Zea mays LOC100381530 (T-complex protein 1 subunit delta) [C0HGT5]

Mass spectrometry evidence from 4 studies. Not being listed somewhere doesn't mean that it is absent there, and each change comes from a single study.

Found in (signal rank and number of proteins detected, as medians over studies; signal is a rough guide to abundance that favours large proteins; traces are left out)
- root [no. 380 of 1000 (3 studies, 340 to 590)]
- leaf [no. 510 of 1500 (1 study)]
- root (Zea mays with Herbaspirillum seropedicae) [no. 720 of 1000 (1 study)]

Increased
- leaves of popcorn maize seedlings of the osmotic-sensitive inbred line 1877-3; PEG osmotic stress vs control in sensitive line: 1.7× (n=3)